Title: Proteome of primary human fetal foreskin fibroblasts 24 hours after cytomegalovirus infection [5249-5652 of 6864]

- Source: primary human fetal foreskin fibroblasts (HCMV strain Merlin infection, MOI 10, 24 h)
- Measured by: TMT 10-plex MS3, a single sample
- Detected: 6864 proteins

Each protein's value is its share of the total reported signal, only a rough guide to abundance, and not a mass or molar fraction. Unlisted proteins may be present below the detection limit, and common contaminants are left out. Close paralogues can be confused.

gene_name	protein_name	organism	amount (ppm)
ETV6	Transcription factor ETV6	Homo sapiens	22
NCAPG2	Condensin-2 complex subunit G2	Homo sapiens	22
PDK3	[Pyruvate dehydrogenase (acetyl-transferring)] kinase isozyme 3, mitochondrial	Homo sapiens	22
MAD2L1	Mitotic spindle assembly checkpoint protein MAD2A	Homo sapiens	22
SFRP1	Secreted frizzled-related protein 1	Homo sapiens	22
CD58	Lymphocyte function-associated antigen 3	Homo sapiens	22
TRIR	Telomerase RNA component interacting RNase	Homo sapiens	22
ZBTB7B	Zinc finger and BTB domain-containing protein 7B	Homo sapiens	22
GHDC	GH3 domain-containing protein	Homo sapiens	22
SYTL4	Synaptotagmin-like protein 4	Homo sapiens	22
FLCN	Folliculin	Homo sapiens	22
STING1	Stimulator of interferon genes protein	Homo sapiens	22
ECSIT	Evolutionarily conserved signaling intermediate in Toll pathway, mitochondrial	Homo sapiens	22
SPCS1	Signal peptidase complex subunit 1	Homo sapiens	22
TGIF1	Homeobox protein TGIF1	Homo sapiens	22
WIPF1	WAS/WASL-interacting protein family member 1	Homo sapiens	22
STK38L	Serine/threonine-protein kinase 38-like	Homo sapiens	22
RPUSD3	Mitochondrial mRNA pseudouridine synthase RPUSD3	Homo sapiens	22
KATNAL1	Katanin p60 ATPase-containing subunit A-like 1	Homo sapiens	22
TPST2	Protein-tyrosine sulfotransferase 2	Homo sapiens	22
OTC	Ornithine transcarbamylase, mitochondrial	Homo sapiens	22
ASAP2	Arf-GAP with SH3 domain, ANK repeat and PH domain-containing protein 2	Homo sapiens	22
STXBP5	Syntaxin-binding protein 5	Homo sapiens	22
RPP25L	Ribonuclease P protein subunit p25-like protein	Homo sapiens	22
PROS1	Vitamin K-dependent protein S	Homo sapiens	22
KLHL20	Kelch-like protein 20	Homo sapiens	22
PSTPIP2	Proline-serine-threonine phosphatase-interacting protein 2	Homo sapiens	22
DOP1B	Protein DOP1B	Homo sapiens	22
TMSB10	Thymosin beta-10	Homo sapiens	22
KNTC1	Kinetochore-associated protein 1	Homo sapiens	22
FMC1	Protein FMC1 homolog	Homo sapiens	22
CACHD1	VWFA and cache domain-containing protein 1	Homo sapiens	22
RETREG3	Reticulophagy regulator 3	Homo sapiens	22
YIF1B	Protein YIF1B	Homo sapiens	22
PPTC7	Protein phosphatase PTC7 homolog	Homo sapiens	22
RPIA	Ribose-5-phosphate isomerase	Homo sapiens	22
CDK6	Cyclin-dependent kinase 6	Homo sapiens	22
RIOK3	Serine/threonine-protein kinase RIO3	Homo sapiens	22
GNPTG	N-acetylglucosamine-1-phosphotransferase subunit gamma	Homo sapiens	22
PPP4R1	Serine/threonine-protein phosphatase 4 regulatory subunit 1	Homo sapiens	22
PPP1R9A	Neurabin-1	Homo sapiens	22
HS1BP3	HCLS1-binding protein 3	Homo sapiens	22
TRAF3	TNF receptor-associated factor 3	Homo sapiens	22
AEBP2	Zinc finger protein AEBP2	Homo sapiens	22
ZNF706	Zinc finger protein 706	Homo sapiens	22
TGFBR2	TGF-beta receptor type-2	Homo sapiens	22
OBI1	ORC ubiquitin ligase 1	Homo sapiens	22
OFD1	Centriole and centriolar satellite protein OFD1	Homo sapiens	22
ZNF185	Zinc finger protein 185	Homo sapiens	22
PAFAH2	Platelet-activating factor acetylhydrolase 2, cytoplasmic	Homo sapiens	22
SLC35A3	UDP-N-acetylglucosamine transporter	Homo sapiens	22
KIFAP3	Kinesin-associated protein 3	Homo sapiens	22
CHCHD1	Small ribosomal subunit protein mS37	Homo sapiens	22
PSMG2	Proteasome assembly chaperone 2	Homo sapiens	21
FNTB	Protein farnesyltransferase subunit beta	Homo sapiens	21
ZFYVE9	Zinc finger FYVE domain-containing protein 9	Homo sapiens	21
COQ8A	Atypical kinase COQ8A, mitochondrial	Homo sapiens	21
NDUFAF5	Arginine-hydroxylase NDUFAF5, mitochondrial	Homo sapiens	21
TRIM5	Tripartite motif-containing protein 5	Homo sapiens	21
RASA4	Ras GTPase-activating protein 4	Homo sapiens	21
ZBTB7A	Zinc finger and BTB domain-containing protein 7A	Homo sapiens	21
GSTM5	Glutathione S-transferase Mu 5	Homo sapiens	21
IRF2BP2	Interferon regulatory factor 2-binding protein 2	Homo sapiens	21
PMM1	Phosphomannomutase 1	Homo sapiens	21
STX6	Syntaxin-6	Homo sapiens	21
RNF175	RING finger protein 175	Homo sapiens	21
TENM3	Teneurin-3	Homo sapiens	21
TMEM62	Transmembrane protein 62	Homo sapiens	21
FSAF1	40S small subunit processome assembly factor 1	Homo sapiens	21
PIK3R2	Phosphatidylinositol 3-kinase regulatory subunit beta	Homo sapiens	21
ACACB	Acetyl-CoA carboxylase 2	Homo sapiens	21
AACS	Acetoacetyl-CoA synthetase	Homo sapiens	21
HK3	Hexokinase-3	Homo sapiens	21
VMA12	Vacuolar ATPase assembly protein VMA12	Homo sapiens	21
CORO1A	Coronin-1A	Homo sapiens	21
EIPR1	EARP and GARP complex-interacting protein 1	Homo sapiens	21
RELCH	RAB11-binding protein RELCH	Homo sapiens	21
KXD1	KxDL motif-containing protein 1	Homo sapiens	21
MCAT	Malonyl-CoA-acyl carrier protein transacylase, mitochondrial	Homo sapiens	21
URB2	Unhealthy ribosome biogenesis protein 2 homolog	Homo sapiens	21
SREBF2	Sterol regulatory element-binding protein 2	Homo sapiens	21
HMG20B	SWI/SNF-related matrix-associated actin-dependent regulator of chromatin subfamily E member 1-related	Homo sapiens	21
AKTIP	AKT-interacting protein	Homo sapiens	21
NISCH	Nischarin	Homo sapiens	21
ACBD6	Acyl-CoA-binding domain-containing protein 6	Homo sapiens	21
TFPI2	Tissue factor pathway inhibitor 2	Homo sapiens	21
TBCD	Tubulin-specific chaperone D	Homo sapiens	21
GALNT13	Polypeptide N-acetylgalactosaminyltransferase 13	Homo sapiens	21
ZNF277	Zinc finger protein 277	Homo sapiens	21
GTF2H3	General transcription factor IIH subunit 3	Homo sapiens	21
TIMM21	Mitochondrial import inner membrane translocase subunit Tim21	Homo sapiens	21
MAPK8IP3	C-Jun-amino-terminal kinase-interacting protein 3	Homo sapiens	21
IFI6	Interferon alpha-inducible protein 6	Homo sapiens	21
ASPSCR1	Tether containing UBX domain for GLUT4	Homo sapiens	21
LAMA3	Laminin subunit alpha-3	Homo sapiens	21
CDKN2C	Cyclin-dependent kinase 4 inhibitor C	Homo sapiens	21
GGA1	ADP-ribosylation factor-binding protein GGA1	Homo sapiens	21
ZFYVE21	Zinc finger FYVE domain-containing protein 21	Homo sapiens	21
RAC2	Ras-related C3 botulinum toxin substrate 2	Homo sapiens	21
GPATCH11	G patch domain-containing protein 11	Homo sapiens	21
RAB24	Ras-related protein Rab-24	Homo sapiens	21
ME1	NADP-dependent malic enzyme	Homo sapiens	21
GLMN	Glomulin	Homo sapiens	21
MED27	Mediator of RNA polymerase II transcription subunit 27	Homo sapiens	21
RICTOR	Rapamycin-insensitive companion of mTOR	Homo sapiens	21
ARHGEF18	Rho guanine nucleotide exchange factor 18	Homo sapiens	21
RUNX1	Runt-related transcription factor 1	Homo sapiens	21
PRAF2	PRA1 family protein 2	Homo sapiens	21
PODXL	Podocalyxin	Homo sapiens	21
FOXP1	Forkhead box protein P1	Homo sapiens	21
EXOC6	Exocyst complex component 6	Homo sapiens	21
MAPK13	Mitogen-activated protein kinase 13	Homo sapiens	21
ACSS1	Acetyl-coenzyme A synthetase 2-like, mitochondrial	Homo sapiens	21
SC5D	Lathosterol oxidase	Homo sapiens	21
SLC38A9	Neutral amino acid transporter 9	Homo sapiens	21
ASPM	Abnormal spindle-like microcephaly-associated protein	Homo sapiens	21
NDRG3	Protein NDRG3	Homo sapiens	21
PTRHD1	Putative peptidyl-tRNA hydrolase PTRHD1	Homo sapiens	21
MPP7	MAGUK p55 subfamily member 7	Homo sapiens	21
TJAP1	Tight junction-associated protein 1	Homo sapiens	21
FIGNL1	Fidgetin-like protein 1	Homo sapiens	21
MRPL34	Large ribosomal subunit protein bL34m	Homo sapiens	21
IPO11	Importin-11	Homo sapiens	21
POLD4	DNA polymerase delta subunit 4	Homo sapiens	21
YIPF4	Protein YIPF4	Homo sapiens	21
TRPM7	Transient receptor potential cation channel subfamily M member 7	Homo sapiens	21
HDHD2	Haloacid dehalogenase-like hydrolase domain-containing protein 2	Homo sapiens	21
BCOR	BCL-6 corepressor	Homo sapiens	21
NR2C2	Nuclear receptor subfamily 2 group C member 2	Homo sapiens	21
CHD7	Chromodomain-helicase-DNA-binding protein 7	Homo sapiens	21
SAP30L	Histone deacetylase complex subunit SAP30L	Homo sapiens	21
ZC3HAV1L	Zinc finger CCCH-type antiviral protein 1-like	Homo sapiens	21
GLRX	Glutaredoxin-1	Homo sapiens	20
MTMR6	Phosphatidylinositol-3,5-bisphosphate 3-phosphatase MTMR6	Homo sapiens	20
NSMCE4A	Non-structural maintenance of chromosomes element 4 homolog A	Homo sapiens	20
KDM1B	Lysine-specific histone demethylase 2	Homo sapiens	20
ITPK1	Inositol-tetrakisphosphate 1-kinase	Homo sapiens	20
SEC14L1	SEC14-like protein 1	Homo sapiens	20
WDR20	WD repeat-containing protein 20	Homo sapiens	20
DNLZ	DNL-type zinc finger protein	Homo sapiens	20
GPCPD1	Glycerophosphocholine phosphodiesterase GPCPD1	Homo sapiens	20
ICAM5	Intercellular adhesion molecule 5	Homo sapiens	20
SDHAF2	Succinate dehydrogenase assembly factor 2, mitochondrial	Homo sapiens	20
C2orf69	Mitochondrial protein C2orf69	Homo sapiens	20
MSRB3	Methionine-R-sulfoxide reductase B3	Homo sapiens	20
MSRB2	Methionine-R-sulfoxide reductase B2, mitochondrial	Homo sapiens	20
SHMT1	Serine hydroxymethyltransferase, cytosolic	Homo sapiens	20
BLTP1	Bridge-like lipid transfer protein family member 1	Homo sapiens	20
MPLKIP	M-phase-specific PLK1-interacting protein	Homo sapiens	20
ANKMY2	Ankyrin repeat and MYND domain-containing protein 2	Homo sapiens	20
AP4E1	AP-4 complex subunit epsilon-1	Homo sapiens	20
RNF185	E3 ubiquitin-protein ligase RNF185	Homo sapiens	20
ARAP1	Arf-GAP with Rho-GAP domain, ANK repeat and PH domain-containing protein 1	Homo sapiens	20
SEC61B	Protein transport protein Sec61 subunit beta	Homo sapiens	20
ARHGAP29	Rho GTPase-activating protein 29	Homo sapiens	20
SAMD4A	Protein Smaug homolog 1	Homo sapiens	20
ENTPD6	Ectonucleoside triphosphate diphosphohydrolase 6	Homo sapiens	20
MRPL54	Large ribosomal subunit protein mL54	Homo sapiens	20
IFIT5	Interferon-induced protein with tetratricopeptide repeats 5	Homo sapiens	20
TMEM33	Transmembrane protein 33	Homo sapiens	20
MFSD6	Major facilitator superfamily domain-containing protein 6	Homo sapiens	20
RLIM	E3 ubiquitin-protein ligase RLIM	Homo sapiens	20
SSX2IP	Afadin- and alpha-actinin-binding protein	Homo sapiens	20
NCAPH	Condensin complex subunit 2	Homo sapiens	20
USP12	Ubiquitin carboxyl-terminal hydrolase 12	Homo sapiens	20
CD274	Programmed cell death 1 ligand 1	Homo sapiens	20
TMEM106B	Transmembrane protein 106B	Homo sapiens	20
PAMR1	Inactive serine protease PAMR1	Homo sapiens	20
MATK	Megakaryocyte-associated tyrosine-protein kinase	Homo sapiens	20
CHSY3	Chondroitin sulfate synthase 3	Homo sapiens	20
TNFRSF12A	Tumor necrosis factor receptor superfamily member 12A	Homo sapiens	20
PLSCR1	Phospholipid scramblase 1	Homo sapiens	20
NUFIP1	FMR1-interacting protein NUFIP1	Homo sapiens	20
SAMD4B	Protein Smaug homolog 2	Homo sapiens	20
SPAG1	Sperm-associated antigen 1	Homo sapiens	20
ZYG11B	Protein zyg-11 homolog B	Homo sapiens	20
BANP	Protein BANP	Homo sapiens	20
TTC39B	Tetratricopeptide repeat protein 39B	Homo sapiens	20
TAF6L	TAF6-like RNA polymerase II p300/CBP-associated factor-associated factor 65 kDa subunit 6L	Homo sapiens	20
ATG13	Autophagy-related protein 13	Homo sapiens	20
PMF1	Polyamine-modulated factor 1	Homo sapiens	20
SLC9A6	Sodium/hydrogen exchanger 6	Homo sapiens	20
ALG9	Alpha-1,2-mannosyltransferase ALG9	Homo sapiens	20
ZBTB1	Zinc finger and BTB domain-containing protein 1	Homo sapiens	20
ATG2B	Autophagy-related protein 2 homolog B	Homo sapiens	20
CUSTOS	Protein CUSTOS	Homo sapiens	20
ALPL	Alkaline phosphatase, tissue-nonspecific isozyme	Homo sapiens	20
DSE	Dermatan-sulfate epimerase	Homo sapiens	20
SETD1A	Histone-lysine N-methyltransferase SETD1A	Homo sapiens	20
RND2	Rho-related GTP-binding protein RhoN	Homo sapiens	20
COQ9	Ubiquinone biosynthesis protein COQ9, mitochondrial	Homo sapiens	20
CHML	Rab proteins geranylgeranyltransferase component A 2	Homo sapiens	20
ELP3	Elongator complex protein 3	Homo sapiens	20
FMNL1	Formin-like protein 1	Homo sapiens	20
UBE2A	Ubiquitin-conjugating enzyme E2 A	Homo sapiens	20
RPS19BP1	Active regulator of SIRT1	Homo sapiens	20
DCP1B	mRNA-decapping enzyme 1B	Homo sapiens	20
RPS29	Small ribosomal subunit protein uS14	Homo sapiens	20
TLR9	Toll-like receptor 9	Homo sapiens	20
UBE2D3	Ubiquitin-conjugating enzyme E2 D3	Homo sapiens	20
POLR3F	DNA-directed RNA polymerase III subunit RPC6	Homo sapiens	20
RSL24D1	Probable ribosome biogenesis protein RLP24	Homo sapiens	20
RPP14	Ribonuclease P protein subunit p14	Homo sapiens	20
PRKCG	Protein kinase C gamma type	Homo sapiens	19
SHC1	SHC-transforming protein 1	Homo sapiens	19
SIPA1L3	Signal-induced proliferation-associated 1-like protein 3	Homo sapiens	19
LCOR	Ligand-dependent corepressor	Homo sapiens	19
PHF10	PHD finger protein 10	Homo sapiens	19
LRRC42	Leucine-rich repeat-containing protein 42	Homo sapiens	19
GSTM4	Glutathione S-transferase Mu 4	Homo sapiens	19
RIPK2	Receptor-interacting serine/threonine-protein kinase 2	Homo sapiens	19
ALDOC	Fructose-bisphosphate aldolase C	Homo sapiens	19
ADNP2	Activity-dependent neuroprotector homeobox protein 2	Homo sapiens	19
KATNB1	Katanin p80 WD40 repeat-containing subunit B1	Homo sapiens	19
SMYD5	Protein-lysine N-trimethyltransferase SMYD5	Homo sapiens	19
SIRT5	NAD-dependent protein deacylase sirtuin-5, mitochondrial	Homo sapiens	19
AGPAT2	1-acyl-sn-glycerol-3-phosphate acyltransferase beta	Homo sapiens	19
ARNT	Aryl hydrocarbon receptor nuclear translocator	Homo sapiens	19
EDEM1	ER degradation-enhancing alpha-mannosidase-like protein 1	Homo sapiens	19
MED20	Mediator of RNA polymerase II transcription subunit 20	Homo sapiens	19
SLIT3	Slit homolog 3 protein	Homo sapiens	19
CDC42EP4	Cdc42 effector protein 4	Homo sapiens	19
BCL2L12	Bcl-2-like protein 12	Homo sapiens	19
MMP15	Matrix metalloproteinase-15	Homo sapiens	19
LETMD1	LETM1 domain-containing protein 1	Homo sapiens	19
TTC38	Tetratricopeptide repeat protein 38	Homo sapiens	19
NRBP1	Nuclear receptor-binding protein	Homo sapiens	19
CDH4	Cadherin-4	Homo sapiens	19
CNOT6L	CCR4-NOT transcription complex subunit 6-like	Homo sapiens	19
PUS10	tRNA pseudouridine synthase Pus10	Homo sapiens	19
DYNLT3	Dynein light chain Tctex-type 3	Homo sapiens	19
TEFM	Transcription elongation factor, mitochondrial	Homo sapiens	19
RAP1A	Ras-related protein Rap-1A	Homo sapiens	19
TBC1D7	TBC1 domain family member 7	Homo sapiens	19
ATAD2B	ATPase family AAA domain-containing protein 2B	Homo sapiens	19
FCGRT	IgG receptor FcRn large subunit p51	Homo sapiens	19
KIF16B	Kinesin-like protein KIF16B	Homo sapiens	19
NCAPH2	Condensin-2 complex subunit H2	Homo sapiens	19
LRCH1	Leucine-rich repeat and calponin homology domain-containing protein 1	Homo sapiens	19
TRAPPC2	Trafficking protein particle complex subunit 2	Homo sapiens	19
TMEM167B	Protein kish-B	Homo sapiens	19
CDC6	Cell division control protein 6 homolog	Homo sapiens	19
ELMO1	Engulfment and cell motility protein 1	Homo sapiens	19
TBCE	Tubulin-specific chaperone E	Homo sapiens	19
BCKDK	Branched-chain alpha-ketoacid dehydrogenase kinase	Homo sapiens	19
RAD17	Cell cycle checkpoint protein RAD17	Homo sapiens	19
INPP5K	Inositol polyphosphate 5-phosphatase K	Homo sapiens	19
PPP2R3C	Serine/threonine-protein phosphatase 2A regulatory subunit B'' subunit gamma	Homo sapiens	19
GTPBP8	GTP-binding protein 8	Homo sapiens	19
CCDC127	Coiled-coil domain-containing protein 127	Homo sapiens	19
CEPT1	Choline/ethanolaminephosphotransferase 1	Homo sapiens	19
GCLC	Glutamate--cysteine ligase catalytic subunit	Homo sapiens	19
ING3	Inhibitor of growth protein 3	Homo sapiens	19
UNC13A	Protein unc-13 homolog A	Homo sapiens	19
RPE	Ribulose-phosphate 3-epimerase	Homo sapiens	19
KDM2B	Lysine-specific demethylase 2B	Homo sapiens	19
BLOC1S1	Biogenesis of lysosome-related organelles complex 1 subunit 1	Homo sapiens	19
PARVB	Beta-parvin	Homo sapiens	19
MMAA	Methylmalonic aciduria type A protein, mitochondrial	Homo sapiens	19
NR3C1	Glucocorticoid receptor	Homo sapiens	19
COMMD2	COMM domain-containing protein 2	Homo sapiens	19
PMVK	Phosphomevalonate kinase	Homo sapiens	19
RBMX2	RNA-binding motif protein, X-linked 2	Homo sapiens	19
RNASEL	2-5A-dependent ribonuclease	Homo sapiens	19
MTR	Methionine synthase	Homo sapiens	19
ABCA13	ATP-binding cassette sub-family A member 13	Homo sapiens	19
CAMK1	Calcium/calmodulin-dependent protein kinase type 1	Homo sapiens	19
TMEM39A	Transmembrane protein 39A	Homo sapiens	19
PRAG1	Inactive tyrosine-protein kinase PRAG1	Homo sapiens	19
NPM3	Nucleoplasmin-3	Homo sapiens	19
ACVR1B	Activin receptor type-1B	Homo sapiens	19
FASTKD1	FAST kinase domain-containing protein 1, mitochondrial	Homo sapiens	18
UBA5	Ubiquitin-like modifier-activating enzyme 5	Homo sapiens	18
MTFMT	Methionyl-tRNA formyltransferase, mitochondrial	Homo sapiens	18
POLD3	DNA polymerase delta subunit 3	Homo sapiens	18
TGFB2	Transforming growth factor beta-2 proprotein	Homo sapiens	18
NUS1	Dehydrodolichyl diphosphate synthase complex subunit NUS1	Homo sapiens	18
STK11IP	Serine/threonine-protein kinase 11-interacting protein	Homo sapiens	18
SERPINB9	Serpin B9	Homo sapiens	18
ERCC1	DNA excision repair protein ERCC-1	Homo sapiens	18
EDEM2	ER degradation-enhancing alpha-mannosidase-like protein 2	Homo sapiens	18
ATP11A	Phospholipid-transporting ATPase IH	Homo sapiens	18
SCD5	Stearoyl-CoA desaturase 5	Homo sapiens	18
EIF1AY	Eukaryotic translation initiation factor 1A, Y-chromosomal	Homo sapiens	18
DIAPH3	Protein diaphanous homolog 3	Homo sapiens	18
USP20	Ubiquitin carboxyl-terminal hydrolase 20	Homo sapiens	18
TUBGCP5	Gamma-tubulin complex component 5	Homo sapiens	18
RMND5A	E3 ubiquitin-protein transferase RMND5A	Homo sapiens	18
PHOSPHO1	Phosphoethanolamine/phosphocholine phosphatase	Homo sapiens	18
CCDC25	Coiled-coil domain-containing protein 25	Homo sapiens	18
CHN1	N-chimaerin	Homo sapiens	18
RRAGC	Ras-related GTP-binding protein C	Homo sapiens	18
ATP9B	Probable phospholipid-transporting ATPase IIB	Homo sapiens	18
FOCAD	Focadhesin	Homo sapiens	18
RBPMS	RNA-binding protein with multiple splicing	Homo sapiens	18
STMN2	Stathmin-2	Homo sapiens	18
ACSL5	Long-chain-fatty-acid--CoA ligase 5	Homo sapiens	18
NUBPL	Iron-sulfur cluster transfer protein NUBPL	Homo sapiens	18
LYSMD3	LysM and putative peptidoglycan-binding domain-containing protein 3	Homo sapiens	18
CARHSP1	Calcium-regulated heat-stable protein 1	Homo sapiens	18
BLOC1S6	Biogenesis of lysosome-related organelles complex 1 subunit 6	Homo sapiens	18
BOD1	Biorientation of chromosomes in cell division protein 1	Homo sapiens	18
GRAMD4	GRAM domain-containing protein 4	Homo sapiens	18
CXXC1	CXXC-type zinc finger protein 1	Homo sapiens	18
SIRT6	NAD-dependent protein deacylase sirtuin-6	Homo sapiens	18
MTO1	5-taurinomethyluridine-[tRNA] synthase subunit MTO1, mitochondrial	Homo sapiens	18
FNBP1	Formin-binding protein 1	Homo sapiens	18
NEDD1	Protein NEDD1	Homo sapiens	18
BICC1	Protein bicaudal C homolog 1	Homo sapiens	18
VRK3	Serine/threonine-protein kinase VRK3	Homo sapiens	18
GDPD1	Lysophospholipase D GDPD1	Homo sapiens	18
PRUNE2	Protein prune homolog 2	Homo sapiens	18
TTPAL	Alpha-tocopherol transfer protein-like	Homo sapiens	18
PSMG3	Proteasome assembly chaperone 3	Homo sapiens	18
METAP1D	Methionine aminopeptidase 1D, mitochondrial	Homo sapiens	18
AK5	Adenylate kinase isoenzyme 5	Homo sapiens	18
LDB1	LIM domain-binding protein 1	Homo sapiens	18
ROMO1	Reactive oxygen species modulator 1	Homo sapiens	18
AFG2B	ATPase family gene 2 protein homolog B	Homo sapiens	18
GNPDA2	Glucosamine-6-phosphate deaminase 2	Homo sapiens	18
TSR3	18S rRNA aminocarboxypropyltransferase	Homo sapiens	18
SLC25A16	Solute carrier family 25 member 16	Homo sapiens	18
MTHFSD	Methenyltetrahydrofolate synthase domain-containing protein	Homo sapiens	18
AREL1	Apoptosis-resistant E3 ubiquitin protein ligase 1	Homo sapiens	18
FOXP4	Forkhead box protein P4	Homo sapiens	18
COASY	Bifunctional coenzyme A synthase	Homo sapiens	18
SRPX2	Sushi repeat-containing protein SRPX2	Homo sapiens	18
TMED1	Transmembrane emp24 domain-containing protein 1	Homo sapiens	18
CIZ1	Cip1-interacting zinc finger protein	Homo sapiens	18
EMP3	Epithelial membrane protein 3	Homo sapiens	18
TRIM46	Tripartite motif-containing protein 46	Homo sapiens	18
LRRC57	Leucine-rich repeat-containing protein 57	Homo sapiens	18
UCKL1	Uridine-cytidine kinase-like 1	Homo sapiens	18
SLC35E1	Solute carrier family 35 member E1	Homo sapiens	18
RIC1	Guanine nucleotide exchange factor subunit RIC1	Homo sapiens	18
RWDD1	RWD domain-containing protein 1	Homo sapiens	18
US30	Uncharacterized protein US30	Human cytomegalovirus	18
PEX13	Peroxisomal membrane protein PEX13	Homo sapiens	18
C1orf198	Uncharacterized protein C1orf198	Homo sapiens	18
TBC1D10A	TBC1 domain family member 10A	Homo sapiens	18
VARS2	Valine--tRNA ligase, mitochondrial	Homo sapiens	18
TOM1L1	TOM1-like protein 1	Homo sapiens	18
ATG5	Autophagy protein 5	Homo sapiens	18
SDHAF3	Succinate dehydrogenase assembly factor 3, mitochondrial	Homo sapiens	18
HSF2	Heat shock factor protein 2	Homo sapiens	18
NACAD	NAC-alpha domain-containing protein 1	Homo sapiens	18
RPP21	Ribonuclease P protein subunit p21	Homo sapiens	18
SLC17A5	Sialin	Homo sapiens	18
C5orf22	UPF0489 protein C5orf22	Homo sapiens	17
ENSA	Alpha-endosulfine	Homo sapiens	17
BIN1	Myc box-dependent-interacting protein 1	Homo sapiens	17
ACP6	Lysophosphatidic acid phosphatase type 6	Homo sapiens	17
RIN1	Ras and Rab interactor 1	Homo sapiens	17
ZC3H8	Zinc finger CCCH domain-containing protein 8	Homo sapiens	17
TMEM59	Transmembrane protein 59	Homo sapiens	17
BDH1	D-beta-hydroxybutyrate dehydrogenase, mitochondrial	Homo sapiens	17
HERPUD1	Homocysteine-responsive endoplasmic reticulum-resident ubiquitin-like domain member 1 protein	Homo sapiens	17
AGPAT4	1-acyl-sn-glycerol-3-phosphate acyltransferase delta	Homo sapiens	17
CBX8	Chromobox protein homolog 8	Homo sapiens	17
VPS13B	Intermembrane lipid transfer protein VPS13B	Homo sapiens	17
MIEN1	Migration and invasion enhancer 1	Homo sapiens	17
CDC26	Anaphase-promoting complex subunit CDC26	Homo sapiens	17
NFIA	Nuclear factor 1 A-type	Homo sapiens	17
CNRIP1	CB1 cannabinoid receptor-interacting protein 1	Homo sapiens	17
RALGAPA1	Ral GTPase-activating protein subunit alpha-1	Homo sapiens	17
RDH10	Retinol dehydrogenase 10	Homo sapiens	17
FAM83H	Protein FAM83H	Homo sapiens	17
MTA3	Metastasis-associated protein MTA3	Homo sapiens	17
NAV1	Neuron navigator 1	Homo sapiens	17
MTMR3	Phosphatidylinositol-3,5-bisphosphate 3-phosphatase MTMR3	Homo sapiens	17
CUL7	Cullin-7	Homo sapiens	17
STX16	Syntaxin-16	Homo sapiens	17
FAM83G	Protein FAM83G	Homo sapiens	17
ZBTB24	Zinc finger and BTB domain-containing protein 24	Homo sapiens	17
ZSWIM8	Zinc finger SWIM domain-containing protein 8	Homo sapiens	17
AK6	Adenylate kinase isoenzyme 6	Homo sapiens	17
BLTP2	Bridge-like lipid transfer protein family member 2	Homo sapiens	17
CHSY1	Chondroitin sulfate synthase 1	Homo sapiens	17
WASL	Actin nucleation-promoting factor WASL	Homo sapiens	17
GGNBP2	Gametogenetin-binding protein 2	Homo sapiens	17
VPS26C	Vacuolar protein sorting-associated protein 26C	Homo sapiens	17
BCORL1	BCL-6 corepressor-like protein 1	Homo sapiens	17
MAP7D2	MAP7 domain-containing protein 2	Homo sapiens	17
KCMF1	E3 ubiquitin-protein ligase KCMF1	Homo sapiens	17
MMAB	Corrinoid adenosyltransferase MMAB	Homo sapiens	17
TRAPPC14	Trafficking protein particle complex subunit 14	Homo sapiens	17
ACP1	Low molecular weight phosphotyrosine protein phosphatase	Homo sapiens	17
LSM12	Protein LSM12	Homo sapiens	17
C2CD2	C2 domain-containing protein 2	Homo sapiens	17
DHPS	Deoxyhypusine synthase	Homo sapiens	17
ACVR1	Activin receptor type-1	Homo sapiens	17
TGFBR3	Transforming growth factor beta receptor type 3	Homo sapiens	17
PARG	Poly(ADP-ribose) glycohydrolase	Homo sapiens	17
PTPRF	Receptor-type tyrosine-protein phosphatase F	Homo sapiens	17
DCLK2	Serine/threonine-protein kinase DCLK2	Homo sapiens	17
TPST1	Protein-tyrosine sulfotransferase 1	Homo sapiens	17
NCAPD2	Condensin complex subunit 1	Homo sapiens	17
MMGT1	ER membrane protein complex subunit 5	Homo sapiens	17
CCDC97	Coiled-coil domain-containing protein 97	Homo sapiens	17
ALDOB	Fructose-bisphosphate aldolase B	Homo sapiens	17
PRKAB1	5'-AMP-activated protein kinase subunit beta-1	Homo sapiens	17
NUDT16L1	Tudor-interacting repair regulator protein	Homo sapiens	17
USP1	Ubiquitin carboxyl-terminal hydrolase 1	Homo sapiens	17
ATPAF2	ATP synthase mitochondrial F1 complex assembly factor 2	Homo sapiens	17